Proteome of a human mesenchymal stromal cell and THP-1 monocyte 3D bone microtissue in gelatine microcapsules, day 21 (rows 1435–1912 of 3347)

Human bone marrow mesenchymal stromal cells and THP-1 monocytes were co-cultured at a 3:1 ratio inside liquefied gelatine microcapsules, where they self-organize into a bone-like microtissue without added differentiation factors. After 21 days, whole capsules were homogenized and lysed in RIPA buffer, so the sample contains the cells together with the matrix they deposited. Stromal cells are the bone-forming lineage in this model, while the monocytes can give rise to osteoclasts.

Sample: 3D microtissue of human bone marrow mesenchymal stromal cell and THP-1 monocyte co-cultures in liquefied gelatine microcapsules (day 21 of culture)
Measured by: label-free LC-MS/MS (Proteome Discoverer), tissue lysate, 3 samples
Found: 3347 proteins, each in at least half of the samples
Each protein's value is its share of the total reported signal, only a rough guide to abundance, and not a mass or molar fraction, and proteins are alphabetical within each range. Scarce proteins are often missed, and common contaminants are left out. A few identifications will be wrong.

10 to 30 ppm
ABCB10 [Q9NRK6]
ABCD3 [P28288]
ABCF1 [Q8NE71]
ACAA1 [P09110]
ACADM [P11310]
ACADS [P16219]
ACBD3 [Q9H3P7]
ACIN1 [Q9UKV3]
ACOT9 [Q9Y305]
ACSS2 [Q9NR19]
ACTL6A [O96019]
ADD1 [P35611]
AGL [P35573]
AGO2 [Q9UKV8]
AKR1A1 [P14550]
ALAD [P13716]
ALDH1A3 [P47895]
ALDH6A1 [Q02252]
ALOX5 [P09917]
ANKH [Q9HCJ1]
ANOS1 [P23352]
ANTXR2 [P58335]
AP3M1 [Q9Y2T2]
API5 [Q9BZZ5]
APLP2 [Q06481]
APOOL [Q6UXV4]
ARF6 [P62330]
ARFGAP3 [Q9NP61]
ARHGAP18 [Q8N392]
ARHGEF1 [Q92888]
ASL [P04424]
ATAD3A [Q9NVI7]
ATG7 [O95352]
ATP13A1 [Q9HD20]
ATP5PD [O75947]
ATP6V1E1 [P36543]
AZGP1 [P25311]
BCAT2 [O15382]
BLMH [Q13867]
BLVRB [P30043]
BZW2 [Q9Y6E2]
C1QBP [Q07021]
C1S [P09871]
CAP2 [P40123]
CBL [P22681]
CCAR2 [Q8N163]
CCDC25 [Q86WR0]
CD70 [P32970]
CDCP1 [Q9H5V8]
CDH13 [P55290]
CDK6 [Q00534]
CDS2 [O95674]
CERS2 [Q96G23]
CERT1 [Q9Y5P4]
CFD [P00746]
CFH [P08603]
CHCHD3 [Q9NX63]
CHD4 [Q14839]
CHMP2B [Q9UQN3]
CHMP3 [Q9Y3E7]
CHORDC1 [Q9UHD1]
CISD2 [Q8N5K1]
CLCN7 [P51798]
CLMP [Q9H6B4]
CMAS [Q8NFW8]
CNBP [P62633]
CNIH4 [Q9P003]
CNOT3 [O75175]
CNPY2 [Q9Y2B0]
COL8A1 [P27658]
COPS5 [Q92905]
COX6C [P09669]
CPNE2 [Q96FN4]
CPOX [P36551]
CPQ [Q9Y646]
CPSF1 [Q10570]
CSK [P41240]
CSNK2A2 [P19784]
CSNK2B [P67870]
CSRP2 [Q16527]
CTNNBL1 [Q8WYA6]
CTNND1 [O60716]
CUL1 [Q13616]
CYC1 [P08574]
DAG1 [Q14118]
DCTN4 [Q9UJW0]
DCXR [Q7Z4W1]
DDAH1 [O94760]
DDRGK1 [Q96HY6]
DDX21 [Q9NR30]
DDX23 [Q9BUQ8]
DDX42 [Q86XP3]
DDX46 [Q7L014]
DEGS1 [O15121]
DENR [O43583]
DERL1 [Q9BUN8]
DLG1 [Q12959]
DNAJC13 [O75165]
DOCK2 [Q92608]
DPM1 [O60762]
DPP9 [Q86TI2]
DPT [Q07507]
DRAP1 [Q14919]
DYNLL1 [P63167]
ECHDC1 [Q9NTX5]
ECPAS [Q5VYK3]
EDF1 [O60869]
EFEMP2 [O95967]
EIF2A [Q9BY44]
EIF2B1 [Q14232]
EIF4E [P06730]
EIF6 [P56537]
ELMO1 [Q92556]
ELOVL1 [Q9BW60]
EMILIN1 [Q9Y6C2]
ENOPH1 [Q9UHY7]
ENSEMBL:ENSBTAP00000023055 – (Bos taurus) 68 kDa protein
ENSEMBL:ENSBTAP00000023402 – (Bos taurus) 46 kDa protein
ENSEMBL:ENSBTAP00000024466 – (Bos taurus) 44 kDa protein
EPDR1 [Q9UM22]
ERG28 [Q9UKR5]
ERLIN1 [O75477]
ETFDH [Q16134]
FAF1 [Q9UNN5]
FAF2 [Q96CS3]
FARP1 [Q9Y4F1]
FAS [P25445]
FBL [P22087]
FCGR2C [P31995]
FCGRT [P55899]
FKBP7 [Q9Y680]
FLII [Q13045]
FMNL1 [O95466]
FUCA1 [P04066]
FUCA2 [Q9BTY2]
FUNDC2 [Q9BWH2]
FXR1 [P51114]
GALK1 [P51570]
GATM [P50440]
GBP1 [P32455]
GCLM [P48507]
GET3 [O43681]
GFUS [Q13630]
GGCT [O75223]
GLIPR1 [P48060]
GMPPA [Q96IJ6]
GMPR2 [Q9P2T1]
GNA13 [Q14344]
GNB4 [Q9HAV0]
GNG12 [Q9UBI6]
GOLGA3 [Q08378]
GPA33 [Q99795]
GPC4 [O75487]
GPX1 [P07203]
GPX4 [P36969]
GPX8 [Q8TED1]
GRAMD4 [Q6IC98]
GRHPR [Q9UBQ7]
GRN [P28799]
GTF2I [P78347]
H2AC4 [P04908]
HACD3 [Q9P035]
HAPLN1 [P10915]
HAT1 [O14929]
HBS1L [Q9Y450]
HCLS1 [P14317]
HDAC1 [Q13547]
HDGF [P51858]
HDGFL2 [Q7Z4V5]
HEG1 [Q9ULI3]
HERC4 [Q5GLZ8]
HGSNAT [Q68CP4]
HK2 [P52789]
HMGA2 [P52926]
HMOX1 [P09601]
HNRNPAB [Q99729]
HS2ST1 [Q7LGA3]
HSD17B11 [Q8NBQ5]
HSPA4L [O95757]
HVCN1 [Q96D96]
IDE [P14735]
IDUA [P35475]
IER3IP1 [Q9Y5U9]
INF2 [Q27J81]
IVD [P26440]
KDSR [Q06136]
KIAA2013 [Q8IYS2]
KLC1 [Q07866]
KRAS [P01116]
KYAT3 [Q6YP21]
KYNU [Q16719]
LAMTOR1 [Q6IAA8]
LANCL1 [O43813]
LECT2 [O14960]
MAN2A1 [Q16706]
MAP1A [P78559]
MAP2K2 [P36507]
MAPRE2 [Q15555]
MCM4 [P33991]
MCM6 [Q14566]
MFSD1 [Q9H3U5]
MGAT2 [Q10469]
MGST2 [Q99735]
MOV10 [Q9HCE1]
MPC2 [O95563]
MPZL1 [O95297]
MT-ATP6 [P00846]
MT-ND4 [P03905]
MTAP [Q13126]
MVD [P53602]
MXRA7 [P84157]
MYLK [Q15746]
MYO6 [Q9UM54]
NAE1 [Q13564]
NAGA [P17050]
NAGLU [P54802]
NAP1L1 [P55209]
NAP1L4 [Q99733]
NCBP1 [Q09161]
NDRG1 [Q92597]
NDUFA11 [Q86Y39]
NDUFB10 [O96000]
NDUFS2 [O75306]
NEGR1 [Q7Z3B1]
NIBAN1 [Q9BZQ8]
NIPSNAP1 [Q9BPW8]
NME1 [P15531]
NME3 [Q13232]
NMI [Q13287]
NOVA2 [Q9UNW9]
NPLOC4 [Q8TAT6]
NUDCD1 [Q96RS6]
NUDT5 [Q9UKK9]
NUMA1 [Q14980]
NUMB [P49757]
NUP155 [O75694]
NUP50 [Q9UKX7]
OLFML3 [Q9NRN5]
OPA1 [O60313]
OPLAH [O14841]
ORM1 [P02763]
OS9 [Q13438]
OSBPL8 [Q9BZF1]
PACSIN2 [Q9UNF0]
PAH [P00439]
PAPPA [Q13219]
PCCA [P05165]
PCDHGB5 [Q9Y5G0]
PCYT1A [P49585]
PCYT2 [Q99447]
PDCD4 [Q53EL6]
PDCD6 [O75340]
PDGFRB [P09619]
PDXK [O00764]
PFKM [P08237]
PGRMC1 [O00264]
PHPT1 [Q9NRX4]
PKP1 [Q13835]
PLA2G2A [P14555]
PLAA [Q9Y263]
PLAT [P00750]
PLIN2 [Q99541]
PLPP3 [O14495]
PLSCR1 [O15162]
PLXNA1 [Q9UIW2]
PML [P29590]
PMPCB [O75439]
PNPT1 [Q8TCS8]
POFUT1 [Q9H488]
POGLUT3 [Q7Z4H8]
POLR2B [P30876]
PPA1 [Q15181]
PPA2 [Q9H2U2]
PPIC [P45877]
PPIF [P30405]
PPP1CB [P62140]
PPP2CB [P62714]
PPP6C [O00743]
PRAF2 [O60831]
PRDX5 [P30044]
PRMT1 [Q99873]
PRPS2 [P11908]
PRTN3 [P24158]
PRXL2A [Q9BRX8]
PSIP1 [O75475]
PSMB10 [P40306]
PSME2 [Q9UL46]
PTGES [O14684]
PTGS2 [P35354]
PTN [P21246]
PTPN1 [P18031]
PTPN7 [P35236]
PTPRF [P10586]
PUM1 [Q14671]
PURB [Q96QR8]
PVR [P15151]
PXK [Q7Z7A4]
PYCR2 [Q96C36]
PYCR3 [Q53H96]
PYM1 [Q9BRP8]
QDPR [P09417]
QNG1 [Q5T6V5]
QPCTL [Q9NXS2]
RAB3GAP2 [Q9H2M9]
RABAC1 [Q9UI14]
RABGGTA [Q92696]
RAP1A [P62834]
RCC1 [P18754]
RCN3 [Q96D15]
RFT1 [Q96AA3]
RPL36AL [Q969Q0]
RPS28 [P62857]
RPS4Y1 [P22090]
RRAGA [Q7L523]
RRAGC [Q9HB90]
RRS1 [Q15050]
RTF2 [Q9BY42]
S100A13 [Q99584]
S100A16 [Q96FQ6]
S100A8 [P05109]
SAFB [Q15424]
SARS2 [Q9NP81]
SART3 [Q15020]
SCAMP4 [Q969E2]
SCARB1 [Q8WTV0]
SCD [O00767]
SCFD1 [Q8WVM8]
SCIN [Q9Y6U3]
SCP2 [P22307]
SCPEP1 [Q9HB40]
SDC2 [P34741]
SDF2 [Q99470]
SEC23IP [Q9Y6Y8]
SEH1L [Q96EE3]
SERBP1 [Q8NC51]
SERPINF1 [P36955]
SET [Q01105]
SH3KBP1 [Q96B97]
SLC12A4 [Q9UP95]
SLC25A10 [Q9UBX3]
SLC35B2 [Q8TB61]
SLC43A3 [Q8NBI5]
SMAP2 [Q8WU79]
SMARCA5 [O60264]
SMARCC2 [Q8TAQ2]
SMOC1 [Q9H4F8]
SMPD1 [P17405]
SNRPD3 [P62318]
SNX18 [Q96RF0]
SNX27 [Q96L92]
SNX9 [Q9Y5X1]
SOD1 [P00441]
SORL1 [Q92673]
SPPL2A [Q8TCT8]
SPTLC1 [O15269]
SRGAP2 [O75044]
SRPRB [Q9Y5M8]
STAM [Q92783]
STING1 [Q86WV6]
STK10 [O94804]
STOML2 [Q9UJZ1]
STX4 [Q12846]
STX7 [O15400]
SUGT1 [Q9Y2Z0]
SULT1A1 [P50225]
SUMO2 [P61956]
SUN2 [Q9UH99]
SURF6 [O75683]
TAF15 [Q92804]
TAP1 [Q03518]
TAP2 [Q03519]
TBXAS1 [P24557]
TCERG1 [O14776]
TFG [Q92734]
THOP1 [P52888]
THUMPD1 [Q9NXG2]
TM9SF1 [O15321]
TMA16 [Q96EY4]
TMED5 [Q9Y3A6]
TMEM106B [Q9NUM4]
TMEM167A [Q8TBQ9]
TMEM179B [Q7Z7N9]
TMEM245 [Q9H330]
TMEM33 [P57088]
TMEM87B [Q96K49]
TMPO [P42167]
TMX2 [Q9Y320]
TOLLIP [Q9H0E2]
TOMM70 [O94826]
TP53I11 [O14683]
TPBG [Q13641]
TRA2B [P62995]
TRMT1L [Q7Z2T5]
TSPAN4 [O14817]
TTLL12 [Q14166]
TXNL1 [O43396]
U2AF1 [Q01081]
UAP1 [Q16222]
UBA7 [P41226]
UBXN4 [Q92575]
UCHL1 [P09936]
USP8 [P40818]
UTRN [P46939]
VAC14 [Q08AM6]
VAPA [Q9P0L0]
VAV1 [P15498]
VKORC1L1 [Q8N0U8]
VPS26B [Q4G0F5]
VPS29 [Q9UBQ0]
VPS4B [O75351]
WBP11 [Q9Y2W2]
WDFY1 [Q8IWB7]
XPOT [O43592]
YIPF4 [Q9BSR8]
YTHDF3 [Q7Z739]
ZC3HAV1 [Q7Z2W4]
ZNF207 [O43670]

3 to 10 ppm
AKR7A2 [O43488]
ARF5 [P84085]
ARL8A [Q96BM9]
BIN2 [Q9UBW5]
BOP1 [Q14137]
CARS2 [Q9HA77]
CDH2 [P19022]
CHMP1B [Q7LBR1]
CUL2 [Q13617]
CYBA [P13498]
CYBC1 [Q9BQA9]
DARS2 [Q6PI48]
DEF6 [Q9H4E7]
DNAJC1 [Q96KC8]
DNAJC8 [O75937]
DNPEP [Q9ULA0]
DRG1 [Q9Y295]
EIF2AK2 [P19525]
ENSEMBL:ENSBTAP00000006074 – (Bos taurus) 81 kDa protein
EVPL [Q92817]
F13A1 [P00488]
GK [P32189]
GLUL [P15104]
GM2A [P17900]
GPS1 [Q13098]
GYS1 [P13807]
JAM3 [Q9BX67]
LMBRD1 [Q9NUN5]
MCEMP1 [Q8IX19]
MCM7 [P33993]
MORC3 [Q14149]
MOXD1 [Q6UVY6]
MTHFD1L [Q6UB35]
NCKAP1 [Q9Y2A7]
NDUFS3 [O75489]
NDUFS4 [O43181]
NECTIN2 [Q92692]
PARVA [Q9NVD7]
PFAS [O15067]
PIGK [Q92643]
PMPCA [Q10713]
PRPF3 [O43395]
PSMD8 [P48556]
QPRT [Q15274]
RPS12 [P25398]
RPS27L [Q71UM5]
SETD3 [Q86TU7]
SF3A1 [Q15459]
SH3BGRL [O75368]
SLC25A12 [O75746]
SLC30A7 [Q8NEW0]
SLC7A1 [P30825]
SNAP23 [O00161]
SNRPD1 [P62314]
SON [P18583]
TKFC [Q3LXA3]
TMED1 [Q13445]
UBTF [P17480]
UFD1 [Q92890]
UQCR10 [Q9UDW1]
WDR5 [P61964]